# Coagulation factor IX (F9), Canis lupus [P19540]

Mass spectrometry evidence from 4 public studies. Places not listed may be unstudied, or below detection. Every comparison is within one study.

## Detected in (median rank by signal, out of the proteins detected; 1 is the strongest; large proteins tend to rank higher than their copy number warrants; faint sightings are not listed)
- bone — no. 42 of 110 (1 study)
- cerebrospinal fluid — no. 360 of 1000 (1 study)
- mammary tumor — no. 1300 of 2000 (1 study)

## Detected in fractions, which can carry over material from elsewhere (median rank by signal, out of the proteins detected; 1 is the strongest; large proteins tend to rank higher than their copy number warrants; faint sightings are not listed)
- blood serum, depleted of abundant proteins — no. 67 of 370 (1 study)
- cerebrospinal fluid, depleted of abundant proteins — no. 270 of 1100 (1 study)